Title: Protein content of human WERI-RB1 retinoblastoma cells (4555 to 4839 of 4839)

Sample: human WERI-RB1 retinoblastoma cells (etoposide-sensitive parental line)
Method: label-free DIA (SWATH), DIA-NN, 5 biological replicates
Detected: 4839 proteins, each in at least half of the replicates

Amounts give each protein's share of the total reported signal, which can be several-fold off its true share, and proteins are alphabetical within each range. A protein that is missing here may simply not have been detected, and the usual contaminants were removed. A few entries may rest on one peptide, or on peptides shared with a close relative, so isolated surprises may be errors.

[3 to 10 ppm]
symbol	protein name
AAR2	Protein AAR2 homolog
ABL2	Tyrosine-protein kinase ABL2
ACAA1	3-ketoacyl-CoA thiolase, peroxisomal
ADPGK	ADP-dependent glucokinase
AGTPBP1	Cytosolic carboxypeptidase 1
ANK1	Ankyrin-1
ANKRD13A	Ankyrin repeat domain-containing protein 13A
ANKS3	Ankyrin repeat and SAM domain-containing protein 3
ANLN	Anillin
ARID4A/ARID4B	AT-rich interactive domain-containing protein 4A
ARL15	ADP-ribosylation factor-like protein 15
ARMC10	Armadillo repeat-containing protein 10
ATG9A	Autophagy-related protein 9A
ATP2C1	Calcium-transporting ATPase type 2C member 1
BBC3	Bcl-2-binding component 3, isoforms 1/2
BEND3	BEN domain-containing protein 3
BLTP3A	Bridge-like lipid transfer protein family member 3A
BMI1	Polycomb complex protein BMI-1
BRSK2	Serine/threonine-protein kinase BRSK2
BSCL2	Seipin
C19orf47	Uncharacterized protein C19orf47
C1orf174	UPF0688 protein C1orf174
CAMKMT	Calmodulin-lysine N-methyltransferase
CANT1	Soluble calcium-activated nucleotidase 1
CARD9	Caspase recruitment domain-containing protein 9
CASKIN1/CASKIN2	Caskin-1
CCDC82	Coiled-coil domain-containing protein 82
CD58	Lymphocyte function-associated antigen 3
CDK5RAP2	CDK5 regulatory subunit-associated protein 2
CDR2	Cerebellar degeneration-related protein 2
CENPS	Centromere protein S
CEP250	Centrosome-associated protein CEP250
CGREF1	Cell growth regulator with EF hand domain protein 1
CHGB	Secretogranin-1
CHM	Rab proteins geranylgeranyltransferase component A 1
CHST14	Carbohydrate sulfotransferase 14
CIAO3/NARF	Cytosolic iron-sulfur assembly component 3
CLP1	Polyribonucleotide 5'-hydroxyl-kinase Clp1
CNIH1	Protein cornichon homolog 1
CNOT11	CCR4-NOT transcription complex subunit 11
CNOT6L/CNOT6	CCR4-NOT transcription complex subunit 6-like
COG8	Conserved oligomeric Golgi complex subunit 8
COMMD5	COMM domain-containing protein 5
COPRS	Coordinator of PRMT5 and differentiation stimulator
CP	Ceruloplasmin
CTNNAL1	Alpha-catulin
CTNND2/PKP4	Catenin delta-2
DCAF8	DDB1- and CUL4-associated factor 8
DCLK1	Serine/threonine-protein kinase DCLK1
DCUN1D3	DCN1-like protein 3
DDX49	Probable ATP-dependent RNA helicase DDX49
DHRS11	Dehydrogenase/reductase SDR family member 11
DHRS2	Dehydrogenase/reductase SDR family member 2, mitochondrial
DHX29	ATP-dependent RNA helicase DHX29
DHX40	Probable ATP-dependent RNA helicase DHX40
DMAC2	Distal membrane-arm assembly complex protein 2
DNAAF2	Protein kintoun
DNAJC21	DnaJ homolog subfamily C member 21
DNLZ	DNL-type zinc finger protein
DPP9	Dipeptidyl peptidase 9
EEFSEC	Selenocysteine-specific elongation factor
EIF1B	Eukaryotic translation initiation factor 1b
ELP2	Elongator complex protein 2
EMC8	ER membrane protein complex subunit 8
EMILIN3	EMILIN-3
EPHB2	Ephrin type-B receptor 2
EPHX1	Epoxide hydrolase 1
EPN2	Epsin-2
ERGIC2	Endoplasmic reticulum-Golgi intermediate compartment protein 2
EYA3	Protein phosphatase EYA3
FAH	Fumarylacetoacetase
FANCD2	Fanconi anemia group D2 protein
FBXO30	F-box only protein 30
FCF1	rRNA-processing protein FCF1 homolog
FOS	Protein c-Fos
FOXP2	Forkhead box protein P2
FSAF1	40S small subunit processome assembly factor 1
GALNT2	Polypeptide N-acetylgalactosaminyltransferase 2
GALT	Galactose-1-phosphate uridylyltransferase
GCH1	GTP cyclohydrolase 1
GDPD1	Lysophospholipase D GDPD1
GFRA1	GDNF family receptor alpha-1
GIT2	ARF GTPase-activating protein GIT2
GLIPR2	Golgi-associated plant pathogenesis-related protein 1
GNB1L	Guanine nucleotide-binding protein subunit beta-like protein 1
GOLM2	Protein GOLM2
GRPEL2	GrpE protein homolog 2, mitochondrial
HABP2	Factor VII-activating protease
HEATR6	HEAT repeat-containing protein 6
HEXIM2	Protein HEXIM2
HOMER1	Homer protein homolog 1
HOOK2	Protein Hook homolog 2
HYI	Putative hydroxypyruvate isomerase
IFT43	Intraflagellar transport protein 43 homolog
IGF1R	Insulin-like growth factor 1 receptor
IKBIP	Inhibitor of nuclear factor kappa-B kinase-interacting protein
INTS11	Integrator complex subunit 11
INTS4	Integrator complex subunit 4
ITGAV	Integrin alpha-V
ITPA	Inosine triphosphate pyrophosphatase
JAKMIP1	Janus kinase and microtubule-interacting protein 1
JCAD	Junctional cadherin 5-associated protein
JTB	Protein JTB
KAT6A	Histone acetyltransferase KAT6A
KATNA1	Katanin p60 ATPase-containing subunit A1
KDM4B	Lysine-specific demethylase 4B
KIRREL1	Kin of IRRE-like protein 1
KMT2B	Histone-lysine N-methyltransferase 2B
LAGE3	EKC/KEOPS complex subunit LAGE3
LEPROTL1	Leptin receptor overlapping transcript-like 1
LMO7	LIM domain only protein 7
LRFN1	Leucine-rich repeat and fibronectin type III domain-containing protein 1
LTN1	E3 ubiquitin-protein ligase listerin
MAGI1	Membrane-associated guanylate kinase, WW and PDZ domain-containing protein 1
MAP3K20	Mitogen-activated protein kinase kinase kinase 20
MAP3K7	Mitogen-activated protein kinase kinase kinase 7
MBLAC2	Acyl-coenzyme A thioesterase MBLAC2
MCEE	Methylmalonyl-CoA epimerase, mitochondrial
MED12	Mediator of RNA polymerase II transcription subunit 12
MED24	Mediator of RNA polymerase II transcription subunit 24
MED6	Mediator of RNA polymerase II transcription subunit 6
METTL2B	tRNA N(3)-cytidine methyltransferase METTL2B
METTL5	rRNA N(6)-adenosine-methyltransferase METTL5
MFF	Mitochondrial fission factor
MGA	MAX gene-associated protein
MIF4GD	MIF4G domain-containing protein
MLH1	DNA mismatch repair protein Mlh1
MOCS3	Adenylyltransferase and sulfurtransferase MOCS3
MRPL30	Large ribosomal subunit protein uL30m
MRPL33	Large ribosomal subunit protein bL33m
MRPS11	Small ribosomal subunit protein uS11m
MTARC2/MTARC1	Mitochondrial amidoxime reducing component 2
MTIF3	Translation initiation factor IF-3, mitochondrial
MTO1	5-taurinomethyluridine-[tRNA] synthase subunit MTO1, mitochondrial
MVB12B	Multivesicular body subunit 12B
MYLK	Myosin light chain kinase, smooth muscle
NAA30	N-alpha-acetyltransferase 30
NAGLU	Alpha-N-acetylglucosaminidase
NCKIPSD	NCK-interacting protein with SH3 domain
NDC1	Nucleoporin NDC1
NDUFAF8	NADH dehydrogenase [ubiquinone] 1 alpha subcomplex assembly factor 8
NFKBIB	NF-kappa-B inhibitor beta
NOA1	Nitric oxide-associated protein 1
NOL6	Nucleolar protein 6
NOTCH1	Neurogenic locus notch homolog protein 1
NTHL1	Endonuclease III-like protein 1
NTM	Neurotrimin
NUMBL	Numb-like protein
OGFOD3	2-oxoglutarate and iron-dependent oxygenase domain-containing protein 3
OXLD1	Oxidoreductase-like domain-containing protein 1
PABIR1	PPP2R1A-PPP2R2A-interacting phosphatase regulator 1
PARVA	Alpha-parvin
PDCD2	Programmed cell death protein 2
PDF	Peptide deformylase, mitochondrial
PIP5K1A	Phosphatidylinositol 4-phosphate 5-kinase type-1 alpha
POGLUT1	Protein O-glucosyltransferase 1
POLG	DNA polymerase subunit gamma-1
PPCDC	Phosphopantothenoylcysteine decarboxylase
PPCS	Phosphopantothenate--cysteine ligase
PPM1F	Protein phosphatase 1F
PRKAA1/PRKAA2	5'-AMP-activated protein kinase catalytic subunit alpha-1
PRORP	Mitochondrial ribonuclease P catalytic subunit
PSRC1	Proline/serine-rich coiled-coil protein 1
PTPN2	Tyrosine-protein phosphatase non-receptor type 2
PTPRG	Receptor-type tyrosine-protein phosphatase gamma
PTRH1	Peptidyl-tRNA hydrolase
RAB24	Ras-related protein Rab-24
RAB8A	Ras-related protein Rab-8A
RAI1	Retinoic acid-induced protein 1
RANGRF	Ran guanine nucleotide release factor
RAP1GAP	Rap1 GTPase-activating protein 1
RBIS	Ribosomal biogenesis factor
RCHY1	RING finger and CHY zinc finger domain-containing protein 1
RFX1	MHC class II regulatory factor RFX1
RGN	Regucalcin
RIOK2	Serine/threonine-protein kinase RIO2
RNF7	RING-box protein 2
RPUSD2	Pseudouridylate synthase RPUSD2
RTF2	Replication termination factor 2
RUFY1	RUN and FYVE domain-containing protein 1
SCFD2	Sec1 family domain-containing protein 2
SDC2	Syndecan-2
SDCBP	Syntenin-1
SELENOS	Selenoprotein S
SFT2D3	Vesicle transport protein SFT2C
SGPL1	Sphingosine-1-phosphate lyase 1
SIRT5	NAD-dependent protein deacylase sirtuin-5, mitochondrial
SLC25A40	Mitochondrial glutathione transporter SLC25A40
SLC27A3	Long-chain fatty acid transport protein 3
SLC29A3	Equilibrative nucleoside transporter 3
SLC39A14	Metal cation symporter ZIP14
SLC41A3	Solute carrier family 41 member 3
SMTN	Smoothelin
SNTB2	Beta-2-syntrophin
SPAG1	Sperm-associated antigen 1
SPNS1	Protein spinster homolog 1
SPTLC1	Serine palmitoyltransferase 1
SRCAP	Helicase SRCAP
SREBF2	Sterol regulatory element-binding protein 2
SRR	Serine racemase
SSTR2	Somatostatin receptor type 2
SSX2IP	Afadin- and alpha-actinin-binding protein
STAT2	Signal transducer and activator of transcription 2
STS	Steryl-sulfatase
STXBP3	Syntaxin-binding protein 3
TAF5	Transcription initiation factor TFIID subunit 5
TAOK1	Serine/threonine-protein kinase TAO1
TFB1M	Dimethyladenosine transferase 1, mitochondrial
TFDP3	Transcription factor Dp family member 3
TFPT	TCF3 fusion partner
TGOLN2	Trans-Golgi network integral membrane protein 2
TJAP1	Tight junction-associated protein 1
TLK1	Serine/threonine-protein kinase tousled-like 1
TMEM245	Transmembrane protein 245
TMX2	Thioredoxin-related transmembrane protein 2
TRABD	TraB domain-containing protein
TRAF5	TNF receptor-associated factor 5
TRIO	Triple functional domain protein
TSC1	Hamartin
TSC2	Tuberin
TSC22D1	TSC22 domain family protein 1
TSPAN31/TSPAN13	Tetraspanin-31
TTC38	Tetratricopeptide repeat protein 38
TTC9	Tetratricopeptide repeat protein 9A
TTK	Dual specificity protein kinase TTK
TUT1	Speckle targeted PIP5K1A-regulated poly(A) polymerase
UBE2B	Ubiquitin-conjugating enzyme E2 B
UIMC1	BRCA1-A complex subunit RAP80
UMAD1	UBAP1-MVB12-associated (UMA)-domain containing protein 1
UPF3A	Regulator of nonsense transcripts 3A
USP24	Ubiquitin carboxyl-terminal hydrolase 24
USP28	Ubiquitin carboxyl-terminal hydrolase 28
UTP25	U3 small nucleolar RNA-associated protein 25 homolog
VARS2	Valine--tRNA ligase, mitochondrial
VCPIP1	Deubiquitinating protein VCPIP1
VIPAS39	Spermatogenesis-defective protein 39 homolog
VPS13C	Intermembrane lipid transfer protein VPS13C
VPS18	Vacuolar protein sorting-associated protein 18 homolog
VPS33A	Vacuolar protein sorting-associated protein 33A
VRK3	Serine/threonine-protein kinase VRK3
VWA8	von Willebrand factor A domain-containing protein 8
WDR11	WD repeat-containing protein 11
WDR44	WD repeat-containing protein 44
WDR47	WD repeat-containing protein 47
WDR54	WD repeat-containing protein 54
YIF1B	Protein YIF1B
YIPF5	Protein YIPF5
YIPF6	Protein YIPF6
YJU2	Splicing factor YJU2
YTHDC2	3'-5' RNA helicase YTHDC2
ZBED1	E3 SUMO-protein ligase ZBED1
ZBTB21	Zinc finger and BTB domain-containing protein 21
ZBTB8OS	Protein archease
ZC3H10	Zinc finger CCCH domain-containing protein 10
ZCCHC7	Zinc finger CCHC domain-containing protein 7
ZCRB1	Zinc finger CCHC-type and RNA-binding motif-containing protein 1
ZNF292	Zinc finger protein 292
ZNF346	Zinc finger protein 346
ZNF639	Zinc finger protein 639
ZNF644	Zinc finger protein 644
ZNHIT2	Zinc finger HIT domain-containing protein 2

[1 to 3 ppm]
gene name	protein
CEP350	Centrosome-associated protein 350
CRLF3	Cytokine receptor-like factor 3
CRYBG3	Very large A-kinase anchor protein
DCP1B	mRNA-decapping enzyme 1B
DENND1A	DENN domain-containing protein 1A
EAPP	E2F-associated phosphoprotein
EEF1AKMT1	EEF1A lysine methyltransferase 1
ERCC1	DNA excision repair protein ERCC-1
FAM91A1	Protein FAM91A1
FGF2	Fibroblast growth factor 2
KRTCAP2	Dolichyl-diphosphooligosaccharide--protein glycosyltransferase subunit KCP2
LENG8	Leukocyte receptor cluster member 8
MRTFA	Myocardin-related transcription factor A
NOL8	Nucleolar protein 8
PARS2	Probable proline--tRNA ligase, mitochondrial
PDPK1	3-phosphoinositide-dependent protein kinase 1
PLEKHG4	Puratrophin-1
SPTY2D1	Protein SPT2 homolog
SYTL1	Synaptotagmin-like protein 1
TBPL1	TATA box-binding protein-like 1
TNNC1	Troponin C, slow skeletal and cardiac muscles
TRAPPC8	Trafficking protein particle complex subunit 8
TSR3	18S rRNA aminocarboxypropyltransferase
WASHC5	WASH complex subunit 5